Title: Proteome of wild-type mouse primary cortical neurons at 6 days in vitro (rows 1–301 of 6926)

Cortical neurons were dissociated from embryonic day 16 mouse embryos, grown on poly-D-lysine in Neurobasal medium with B27, and lysed after six days in culture. These are wild-type littermates from crosses of mice carrying one copy of a catalytically inactive BACE1 allele. BACE1 is the beta-secretase that cleaves amyloid precursor protein and many neuronal membrane proteins.

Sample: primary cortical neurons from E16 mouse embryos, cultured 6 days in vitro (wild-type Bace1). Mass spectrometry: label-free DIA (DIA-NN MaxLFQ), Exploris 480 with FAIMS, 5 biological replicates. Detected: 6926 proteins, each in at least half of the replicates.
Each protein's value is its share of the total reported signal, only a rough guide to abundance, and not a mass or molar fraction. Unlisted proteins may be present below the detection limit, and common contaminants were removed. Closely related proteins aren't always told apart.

Tubb1/Tubb4b/Tubb5/… (Tubulin beta-1 chain) [A2AQ07] | 7.2%
Tuba1a (Tubulin alpha-1A chain) [P68369] | 1.8%
Actb/Actg1 (Actin, cytoplasmic 1) [P60710] | 1.7%
Tuba4a/Tuba8 (Tubulin alpha-4A chain) [P68368] | 1.4%
Tuba3a/Tuba1a (Tubulin alpha-3 chain) [P05214] | 1.4%
Gapdh (Glyceraldehyde-3-phosphate dehydrogenase) [P16858] | 1.3%
Tubb2b (Tubulin beta-2B chain) [Q9CWF2] | 1.3%
Hsp90ab1 (Heat shock protein HSP 90-beta) [P11499] | 1.1%
Tubb5 (Tubulin beta-5 chain) [P99024] | 0.84%
Ywhaz (14-3-3 protein zeta/delta) [P63101] | 0.84%
H2ax/Hist1h2af (Histone H2AX) [P27661] | 0.77%
H4c1 (Histone H4) [P62806] | 0.75%
Ywhae (14-3-3 protein epsilon) [P62259] | 0.74%
Tubb2a/Tubb2b (Tubulin beta-2A chain) [Q7TMM9] | 0.71%
Fabp7 (Fatty acid-binding protein, brain) [P51880] | 0.69%
Ckb (Creatine kinase B-type) [Q04447] | 0.68%
Ppia (Peptidyl-prolyl cis-trans isomerase A) [P17742] | 0.66%
Uchl1 (Ubiquitin carboxyl-terminal hydrolase isozyme L1) [Q9R0P9] | 0.6%
Eef1a1 (Elongation factor 1-alpha 1) [P10126] | 0.58%
H2bc7/H2bc14/H2bc3/… (Histone H2B type 1-F/J/L) [P10853] | 0.53%
Stmn1 (Stathmin) [P54227] | 0.5%
Basp1 (Brain acid soluble protein 1) [Q91XV3] | 0.48%
Dpysl3 (Dihydropyrimidinase-related protein 3) [Q62188] | 0.47%
Ywhag (14-3-3 protein gamma) [P61982] | 0.44%
Marcks (Myristoylated alanine-rich C-kinase substrate) [P26645] | 0.43%
Hspa8 (Heat shock cognate 71 kDa protein) [P63017] | 0.39%
Dpysl2 (Dihydropyrimidinase-related protein 2) [O08553] | 0.38%
Mdh1 (Malate dehydrogenase, cytoplasmic) [P14152] | 0.36%
Ncam1 (Neural cell adhesion molecule 1) [P13595] | 0.34%
Hsp90aa1 (Heat shock protein HSP 90-alpha) [P07901] | 0.33%
Pebp1 (Phosphatidylethanolamine-binding protein 1) [P70296] | 0.32%
Hnrnpa2b1 (Heterogeneous nuclear ribonucleoproteins A2/B1) [O88569] | 0.32%
Tubb3 (Tubulin beta-3 chain) [Q9ERD7] | 0.31%
Rps27a/Uba52 (Ubiquitin-ribosomal protein eS31 fusion protein) [P62983] | 0.31%
Gpm6a (Neuronal membrane glycoprotein M6-a) [P35802] | 0.3%
Ywhaq (14-3-3 protein theta) [P68254] | 0.3%
Calr (Calreticulin) [P14211] | 0.29%
Vdac1 (Non-selective voltage-gated ion channel VDAC1) [Q60932] | 0.29%
Crmp1 (Dihydropyrimidinase-related protein 1) [P97427] | 0.29%
Pgk1 (Phosphoglycerate kinase 1) [P09411] | 0.29%
Atp5f1b (ATP synthase F(1) complex catalytic subunit beta, mitochondrial) [P56480] | 0.28%
Pfn2 (Profilin-2) [Q9JJV2] | 0.27%
Marcksl1 (MARCKS-related protein) [P28667] | 0.27%
Tubb4b/Tubb5/Tubb2a/… (Tubulin beta-4B chain) [P68372] | 0.26%
Atp5f1a (ATP synthase F(1) complex subunit alpha, mitochondrial) [Q03265] | 0.26%
Gnb1 (Guanine nucleotide-binding protein G(I)/G(S)/G(T) subunit beta-1) [P62874] | 0.26%
Hspe1 (10 kDa heat shock protein, mitochondrial) [Q64433] | 0.26%
Cfl1 (Cofilin-1) [P18760] | 0.25%
Dpysl5 (Dihydropyrimidinase-related protein 5) [Q9EQF6] | 0.23%
Sod1 (Superoxide dismutase [Cu-Zn]) [P08228] | 0.23%
Prdx2 (Peroxiredoxin-2) [Q61171] | 0.23%
Mdh2 (Malate dehydrogenase, mitochondrial) [P08249] | 0.22%
Prdx1 (Peroxiredoxin-1) [P35700] | 0.21%
Ldha (L-lactate dehydrogenase A chain) [P06151] | 0.21%
Nme1/Nme2 (Nucleoside diphosphate kinase A) [P15532] | 0.2%
Gnao1 (Guanine nucleotide-binding protein G(o) subunit alpha) [P18872] | 0.19%
Gdi1 (Rab GDP dissociation inhibitor alpha) [P50396] | 0.19%
Cs (Citrate synthase, mitochondrial) [Q9CZU6] | 0.19%
Ran (GTP-binding nuclear protein Ran) [P62827] | 0.19%
Hmgn2 (Non-histone chromosomal protein HMG-17) [P09602] | 0.18%
Arf3/Arf4/Arf1/… (ADP-ribosylation factor 3) [P61205] | 0.17%
Map2 (Microtubule-associated protein 2) [P20357] | 0.17%
Ywhab (14-3-3 protein beta/alpha) [Q9CQV8] | 0.17%
Tmsb10 (Thymosin beta-10) [Q6ZWY8] | 0.17%
Pkm (Pyruvate kinase PKM) [P52480] | 0.17%
Hnrnpa1 (Heterogeneous nuclear ribonucleoprotein A1) [P49312] | 0.16%
Vcp (Transitional endoplasmic reticulum ATPase) [Q01853] | 0.16%
Cox6c (Cytochrome c oxidase subunit 6C) [Q9CPQ1] | 0.16%
Txn (Thioredoxin) [P10639] | 0.16%
Idh1 (Isocitrate dehydrogenase [NADP] cytoplasmic) [O88844] | 0.16%
Hnrnpk (Heterogeneous nuclear ribonucleoprotein K) [P61979] | 0.16%
Gap43 (Neuromodulin) [P06837] | 0.16%
Eef2 (Elongation factor 2) [P58252] | 0.16%
Cltc (Clathrin heavy chain 1) [Q68FD5] | 0.16%
Gdi2 (Rab GDP dissociation inhibitor beta) [Q61598] | 0.15%
Slc25a3 (Solute carrier family 25 member 3) [Q8VEM8] | 0.15%
Hint1 (Adenosine 5'-monophosphoramidase HINT1) [P70349] | 0.15%
Fscn1 (Fascin) [Q61553] | 0.15%
Gstm1 (Glutathione S-transferase Mu 1) [P10649] | 0.15%
Rtn4 (Reticulon-4) [Q99P72] | 0.14%
Slc25a4/Slc25a5 (ADP/ATP translocase 1) [P48962] | 0.14%
Pfn1 (Profilin-1) [P62962] | 0.14%
Vdac2 (Non-selective voltage-gated ion channel VDAC2) [Q60930] | 0.14%
Oxct1 (Succinyl-CoA:3-ketoacid coenzyme A transferase 1, mitochondrial) [Q9D0K2] | 0.14%
Atp1b1 (Sodium/potassium-transporting ATPase subunit beta-1) [P14094] | 0.14%
Mapt (Microtubule-associated protein tau) [P10637] | 0.14%
Map1b (Microtubule-associated protein 1B) [P14873] | 0.14%
Pgam2/Pgam1 (Phosphoglycerate mutase 2) [O70250] | 0.14%
Aco2 (Aconitate hydratase, mitochondrial) [Q99KI0] | 0.14%
Uba1y/Uba1 (Ubiquitin-like modifier-activating enzyme 1 Y) [P31254] | 0.14%
Cct8 (T-complex protein 1 subunit theta) [P42932] | 0.14%
Fabp5 (Fatty acid-binding protein 5) [Q05816] | 0.14%
Pdia3 (Protein disulfide-isomerase A3) [P27773] | 0.14%
Ptges3 (Prostaglandin E synthase 3) [Q9R0Q7] | 0.13%
Aldoa (Fructose-bisphosphate aldolase A) [P05064] | 0.13%
Psap (Prosaposin) [Q61207] | 0.13%
Slc25a5 (ADP/ATP translocase 2) [P51881] | 0.13%
Stmn2 (Stathmin-2) [P55821] | 0.13%
Ppp2r1a (Serine/threonine-protein phosphatase 2A 65 kDa regulatory subunit A alpha isoform) [Q76MZ3] | 0.13%
Mif (Macrophage migration inhibitory factor) [P34884] | 0.13%
Atp1a3 (Sodium/potassium-transporting ATPase subunit alpha-3) [Q6PIC6] | 0.13%
Atp5pb (ATP synthase peripheral stalk subunit b, mitochondrial) [Q9CQQ7] | 0.13%
Rpl10a (Large ribosomal subunit protein uL1) [P53026] | 0.13%
Canx (Calnexin) [P35564] | 0.13%
Eno1 (Alpha-enolase) [P17182] | 0.13%
Rps25 (Small ribosomal subunit protein eS25) [P62852] | 0.13%
Hsp90b1 (Endoplasmin) [P08113] | 0.13%
Rps3 (Small ribosomal subunit protein uS3) [P62908] | 0.12%
Hspd1 (60 kDa heat shock protein, mitochondrial) [P63038] | 0.12%
Hspa5 (Endoplasmic reticulum chaperone BiP) [P20029] | 0.12%
Rab35 (Ras-related protein Rab-35) [Q6PHN9] | 0.12%
Ldhb (L-lactate dehydrogenase B chain) [P16125] | 0.12%
H2az1/H2az2 (Histone H2A.Z) [P0C0S6] | 0.12%
Prdx4 (Peroxiredoxin-4) [O08807] | 0.12%
Uba1 (Ubiquitin-like modifier-activating enzyme 1) [Q02053] | 0.12%
Prdx5 (Peroxiredoxin-5, mitochondrial) [P99029] | 0.12%
Atp5f1d (ATP synthase F(1) complex subunit delta, mitochondrial) [Q9D3D9] | 0.12%
Atp5pd (ATP synthase peripheral stalk subunit d, mitochondrial) [Q9DCX2] | 0.12%
Ddah1 (N(G),N(G)-dimethylarginine dimethylaminohydrolase 1) [Q9CWS0] | 0.12%
Arpc4 (Actin-related protein 2/3 complex subunit 4) [P59999] | 0.12%
Cox6b1 (Cytochrome c oxidase subunit 6B1) [P56391] | 0.12%
Ube2n (Ubiquitin-conjugating enzyme E2 N) [P61089] | 0.12%
Rpl22 (Large ribosomal subunit protein eL22) [P67984] | 0.12%
Phb1 (Prohibitin 1) [P67778] | 0.12%
Eef1g (Elongation factor 1-gamma) [Q9D8N0] | 0.11%
Bdh1 (D-beta-hydroxybutyrate dehydrogenase, mitochondrial) [Q80XN0] | 0.11%
Got2 (Aspartate aminotransferase, mitochondrial) [P05202] | 0.11%
Ndufa4 (Cytochrome c oxidase subunit NDUFA4) [Q62425] | 0.11%
Cxadr (Coxsackievirus and adenovirus receptor homolog) [P97792] | 0.11%
Rplp2 (Large ribosomal subunit protein P2) [P99027] | 0.11%
Atp5mf (ATP synthase F(0) complex subunit f, mitochondrial) [P56135] | 0.11%
Rps21 (Small ribosomal subunit protein eS21) [Q9CQR2] | 0.11%
Wdr1 (WD repeat-containing protein 1) [O88342] | 0.11%
Hnrnpa3 (Heterogeneous nuclear ribonucleoprotein A3) [Q8BG05] | 0.11%
Pcbp2 (Poly(rC)-binding protein 2) [Q61990] | 0.11%
Psma1 (Proteasome subunit alpha type-1) [Q9R1P4] | 0.11%
Cct2 (T-complex protein 1 subunit beta) [P80314] | 0.1%
Rps19 (Small ribosomal subunit protein eS19) [Q9CZX8] | 0.1%
Rplp0 (Large ribosomal subunit protein uL10) [P14869] | 0.1%
Atp4a/Atp1a3/Atp1a2/… (Potassium-transporting ATPase alpha chain 1) [Q64436] | 0.1%
Stxbp1 (Syntaxin-binding protein 1) [O08599] | 0.1%
Gnb2 (Guanine nucleotide-binding protein G(I)/G(S)/G(T) subunit beta-2) [P62880] | 0.1%
Dbi (Acyl-CoA-binding protein) [P31786] | 0.1%
Pgrmc1 (Membrane-associated progesterone receptor component 1) [O55022] | 0.1%
Cct3 (T-complex protein 1 subunit gamma) [P80318] | 0.1%
Atp5po (ATP synthase peripheral stalk subunit OSCP, mitochondrial) [Q9DB20] | 0.1%
Taldo1 (Transaldolase) [Q93092] | 0.1%
Usp14 (Ubiquitin carboxyl-terminal hydrolase 14) [Q9JMA1] | 0.1%
Rab3a (Ras-related protein Rab-3A) [P63011] | 0.099%
Prdx6 (Peroxiredoxin-6) [O08709] | 0.098%
Rpl12 (Large ribosomal subunit protein uL11) [P35979] | 0.098%
Tbca (Tubulin-specific chaperone A) [P48428] | 0.098%
Acot7 (Cytosolic acyl coenzyme A thioester hydrolase) [Q91V12] | 0.098%
Rac3/Rac1 (Ras-related C3 botulinum toxin substrate 3) [P60764] | 0.097%
Acat1 (Acetyl-CoA acetyltransferase, mitochondrial) [Q8QZT1] | 0.097%
Fkbp1a (Peptidyl-prolyl cis-trans isomerase FKBP1A) [P26883] | 0.097%
Pdhx (Pyruvate dehydrogenase protein X component, mitochondrial) [Q8BKZ9] | 0.097%
Dbn1 (Drebrin) [Q9QXS6] | 0.096%
Uqcrc1 (Cytochrome b-c1 complex subunit 1, mitochondrial) [Q9CZ13] | 0.096%
Syn1 (Synapsin-1) [O88935] | 0.095%
Hnrnpd (Heterogeneous nuclear ribonucleoprotein D0) [Q60668] | 0.095%
Sfpq (Splicing factor, proline- and glutamine-rich) [Q8VIJ6] | 0.093%
Tpi1 (Triosephosphate isomerase) [P17751] | 0.093%
Rpl30 (Large ribosomal subunit protein eL30) [P62889] | 0.092%
Cox4i1 (Cytochrome c oxidase subunit 4 isoform 1, mitochondrial) [P19783] | 0.092%
Mt2 (Metallothionein-2) [P02798] | 0.092%
Ube2v1/Ube2v2 (Ubiquitin-conjugating enzyme E2 variant 1) [Q9CZY3] | 0.092%
Rpsa (Small ribosomal subunit protein uS2) [P14206] | 0.09%
Fus (RNA-binding protein FUS) [P56959] | 0.09%
Atp5me (ATP synthase F(0) complex subunit e, mitochondrial) [Q06185] | 0.09%
Vim (Vimentin) [P20152] | 0.088%
Cotl1 (Coactosin-like protein) [Q9CQI6] | 0.088%
Actr2 (Actin-related protein 2) [P61161] | 0.088%
Rack1 (Small ribosomal subunit protein RACK1) [P68040] | 0.087%
Dcx (Neuronal migration protein doublecortin) [O88809] | 0.086%
Arpc3 (Actin-related protein 2/3 complex subunit 3) [Q9JM76] | 0.085%
Hmgcs1 (Hydroxymethylglutaryl-CoA synthase, cytoplasmic) [Q8JZK9] | 0.084%
Atp5pf (ATP synthase peripheral stalk subunit F6, mitochondrial) [P97450] | 0.084%
Pafah1b3 (Platelet-activating factor acetylhydrolase IB subunit alpha1) [Q61205] | 0.083%
H1-5 (Histone H1.5) [P43276] | 0.083%
Eif5a (Eukaryotic translation initiation factor 5A-1) [P63242] | 0.083%
Mtco2 (Cytochrome c oxidase subunit 2) [P00405] | 0.083%
Mt1 (Metallothionein-1) [P02802] | 0.082%
Hspa9 (Stress-70 protein, mitochondrial) [P38647] | 0.082%
Ptma (Prothymosin alpha) [P26350] | 0.082%
Vdac3 (Non-selective voltage-gated ion channel VDAC3) [Q60931] | 0.082%
Arhgdia (Rho GDP-dissociation inhibitor 1) [Q99PT1] | 0.081%
Macf1 (Microtubule-actin cross-linking factor 1, isoforms 1/2/3/4) [Q9QXZ0] | 0.081%
Cct7 (T-complex protein 1 subunit eta) [P80313] | 0.081%
Map4 (Microtubule-associated protein 4) [P27546] | 0.081%
Rpl7a (Large ribosomal subunit protein eL8) [P12970] | 0.081%
Rab11b/Rab11a (Ras-related protein Rab-11B) [P46638] | 0.08%
Pea15 (Astrocytic phosphoprotein PEA-15) [Q62048] | 0.08%
St13 (Hsc70-interacting protein) [Q99L47] | 0.08%
Rab14 (Ras-related protein Rab-14) [Q91V41] | 0.08%
Hnrnph1/Hnrnph2 (Heterogeneous nuclear ribonucleoprotein H) [O35737] | 0.079%
Khdrbs1 (KH domain-containing, RNA-binding, signal transduction-associated protein 1) [Q60749] | 0.079%
Dstn (Destrin) [Q9R0P5] | 0.079%
Psma7 (Proteasome subunit alpha type-7) [Q9Z2U0] | 0.079%
Rpl9 (Large ribosomal subunit protein uL6) [P51410] | 0.079%
Actr3 (Actin-related protein 3) [Q99JY9] | 0.079%
Rps15a (Small ribosomal subunit protein uS8) [P62245] | 0.078%
Phb2 (Prohibitin-2) [O35129] | 0.078%
Arf4 (ADP-ribosylation factor 4) [P61750] | 0.078%
Psma4 (Proteasome subunit alpha type-4) [Q9R1P0] | 0.077%
Ddx39b (Spliceosome RNA helicase Ddx39b) [Q9Z1N5] | 0.077%
Rtn1 (Reticulon-1) [Q8K0T0] | 0.077%
Rps12 (Small ribosomal subunit protein eS12) [P63323] | 0.076%
Eif4a1 (Eukaryotic initiation factor 4A-I) [P60843] | 0.076%
Uqcrb (Cytochrome b-c1 complex subunit 7) [Q9D855] | 0.076%
Ly6h (Lymphocyte antigen 6H) [Q9WUC3] | 0.076%
Acox1 (Peroxisomal acyl-coenzyme A oxidase 1) [Q9R0H0] | 0.076%
Ap2s1 (AP-2 complex subunit sigma) [P62743] | 0.076%
Ywhah (14-3-3 protein eta) [P68510] | 0.076%
Npm1 (Nucleophosmin) [Q61937] | 0.075%
Idh3a (Isocitrate dehydrogenase [NAD] subunit alpha, mitochondrial) [Q9D6R2] | 0.075%
Fubp1 (Far upstream element-binding protein 1) [Q91WJ8] | 0.074%
Rps9 (Small ribosomal subunit protein uS4) [Q6ZWN5] | 0.074%
Ppp2ca (Serine/threonine-protein phosphatase 2A catalytic subunit alpha isoform) [P63330] | 0.074%
Atp5mg (ATP synthase F(0) complex subunit g, mitochondrial) [Q9CPQ8] | 0.074%
Ptms (Parathymosin) [Q9D0J8] | 0.074%
Hmgb2 (High mobility group protein B2) [P30681] | 0.073%
Arl8a/Arl8b (ADP-ribosylation factor-like protein 8A) [Q8VEH3] | 0.073%
Dynlrb1 (Dynein light chain roadblock-type 1) [P62627] | 0.073%
Lmnb1 (Lamin-B1) [P14733] | 0.073%
Dclk1 (Serine/threonine-protein kinase DCLK1) [Q9JLM8] | 0.073%
Actr1a/Actr1b (Alpha-centractin) [P61164] | 0.072%
P4hb (Protein disulfide-isomerase) [P09103] | 0.072%
Tkt (Transketolase) [P40142] | 0.072%
Cct5 (T-complex protein 1 subunit epsilon) [P80316] | 0.072%
Rps20 (Small ribosomal subunit protein uS10) [P60867] | 0.072%
Hspa4 (Heat shock 70 kDa protein 4) [Q61316] | 0.071%
Stip1 (Stress-induced-phosphoprotein 1) [Q60864] | 0.071%
Atp1a1 (Sodium/potassium-transporting ATPase subunit alpha-1) [Q8VDN2] | 0.071%
Srsf3 (Serine/arginine-rich splicing factor 3) [P84104] | 0.071%
Rpl27a (Large ribosomal subunit protein uL15) [P14115] | 0.071%
Cfl2 (Cofilin-2) [P45591] | 0.071%
Hnrnpl (Heterogeneous nuclear ribonucleoprotein L) [Q8R081] | 0.07%
Ctsd (Cathepsin D) [P18242] | 0.07%
Sh3bgrl3 (SH3 domain-binding glutamic acid-rich-like protein 3) [Q91VW3] | 0.069%
Eef1b (Elongation factor 1-beta) [O70251] | 0.069%
Tmed10 (Transmembrane emp24 domain-containing protein 10) [Q9D1D4] | 0.069%
Rab2a/Rab2b (Ras-related protein Rab-2A) [P53994] | 0.069%
Nme2 (Nucleoside diphosphate kinase B) [Q01768] | 0.068%
Pgam1 (Phosphoglycerate mutase 1) [Q9DBJ1] | 0.068%
Gng2 (Guanine nucleotide-binding protein G(I)/G(S)/G(O) subunit gamma-2) [P63213] | 0.067%
Pdia6 (Protein disulfide-isomerase A6) [Q922R8] | 0.067%
Psmc1 (26S proteasome regulatory subunit 4) [P62192] | 0.066%
Cox7a2 (Cytochrome c oxidase subunit 7A2, mitochondrial) [P48771] | 0.066%
Dync1h1 (Cytoplasmic dynein 1 heavy chain 1) [Q9JHU4] | 0.066%
Mapre1 (Microtubule-associated protein RP/EB family member 1) [Q61166] | 0.066%
Cdkn2aip (CDKN2A-interacting protein) [Q8BI72] | 0.065%
Atp5mj (ATP synthase F(0) complex subunit j, mitochondrial) [P56379] | 0.065%
Ndrg2 (Protein NDRG2) [Q9QYG0] | 0.065%
Stx1b (Syntaxin-1B) [P61264] | 0.063%
Srm (Spermidine synthase) [Q64674] | 0.063%
Rpl11 (Large ribosomal subunit protein uL5) [Q9CXW4] | 0.063%
Atp6v1a (V-type proton ATPase catalytic subunit A) [P50516] | 0.063%
Atp5mk (ATP synthase F(0) complex subunit k, mitochondrial) [Q78IK2] | 0.063%
Pabpc1 (Polyadenylate-binding protein 1) [P29341] | 0.062%
Srsf7 (Serine/arginine-rich splicing factor 7) [Q8BL97] | 0.062%
Hnrnpu (Heterogeneous nuclear ribonucleoprotein U) [Q8VEK3] | 0.062%
Hmgb1 (High mobility group protein B1) [P63158] | 0.062%
Vsnl1 (Visinin-like protein 1) [P62761] | 0.062%
Rab1a (Ras-related protein Rab-1A) [P62821] | 0.062%
Cox7c (Cytochrome c oxidase subunit 7C, mitochondrial) [P17665] | 0.061%
Rpl6 (Large ribosomal subunit protein eL6) [P47911] | 0.061%
Rpl28 (Large ribosomal subunit protein eL28) [P41105] | 0.06%
Rab7a (Ras-related protein Rab-7a) [P51150] | 0.06%
Srsf1 (Serine/arginine-rich splicing factor 1) [Q6PDM2] | 0.06%
Lamp1 (Lysosome-associated membrane glycoprotein 1) [P11438] | 0.06%
Rps28 (Small ribosomal subunit protein eS28) [P62858] | 0.06%
Khsrp (Far upstream element-binding protein 2) [Q3U0V1] | 0.06%
Ap2m1 (AP-2 complex subunit mu) [P84091] | 0.059%
Atp6v1e1 (V-type proton ATPase subunit E 1) [P50518] | 0.059%
Snrpd2 (Small nuclear ribonucleoprotein Sm D2) [P62317] | 0.059%
Kpnb1 (Importin subunit beta-1) [P70168] | 0.059%
Cct4 (T-complex protein 1 subunit delta) [P80315] | 0.059%
Tcp1 (T-complex protein 1 subunit alpha) [P11983] | 0.059%
Cct6a (T-complex protein 1 subunit zeta) [P80317] | 0.059%
Tpm3 (Tropomyosin alpha-3 chain) [P21107] | 0.058%
Myl6 (Myosin light polypeptide 6) [Q60605] | 0.058%
Atp5if1 (ATPase inhibitor, mitochondrial) [O35143] | 0.058%
Atp5f1c (ATP synthase F(1) complex subunit gamma, mitochondrial) [Q91VR2] | 0.057%
Anp32a (Acidic leucine-rich nuclear phosphoprotein 32 family member A) [O35381] | 0.057%
Rpl13 (Large ribosomal subunit protein eL13) [P47963] | 0.057%
Fdps (Farnesyl pyrophosphate synthase) [Q920E5] | 0.057%
Cyb5b (Cytochrome b5 type B) [Q9CQX2] | 0.057%
Prkar2b (cAMP-dependent protein kinase type II-beta regulatory subunit) [P31324] | 0.057%
Rab33b (Ras-related protein Rab-33B) [O35963] | 0.057%
Rpl10 (Large ribosomal subunit protein uL16) [Q6ZWV3] | 0.057%
Cmpk1 (UMP-CMP kinase) [Q9DBP5] | 0.057%
Btf3l4 (Transcription factor BTF3 homolog 4) [Q9CQH7] | 0.056%
Usp5 (Ubiquitin carboxyl-terminal hydrolase 5) [P56399] | 0.056%
Tubb4a (Tubulin beta-4A chain) [Q9D6F9] | 0.056%
Map6 (Microtubule-associated protein 6) [Q7TSJ2] | 0.056%
Myl12b/Myl9 (Myosin regulatory light chain 12B) [Q3THE2] | 0.056%
Ddost (Dolichyl-diphosphooligosaccharide--protein glycosyltransferase 48 kDa subunit) [O54734] | 0.055%
Rpn1 (Dolichyl-diphosphooligosaccharide--protein glycosyltransferase subunit 1) [Q91YQ5] | 0.055%
Psmd14 (26S proteasome non-ATPase regulatory subunit 14) [O35593] | 0.055%
Ppa1 (Inorganic pyrophosphatase) [Q9D819] | 0.055%

Tubulins and actin dominate, as expected for young neurons busy extending axons and dendrites. Proteins of growing neurites such as stathmin, BASP1, MARCKS and the dihydropyrimidinase-related (CRMP) family rank high, along with UCHL1 and NCAM1. Brain fatty acid-binding protein (FABP7), a radial glia marker, points to some non-neuronal progenitors in the culture.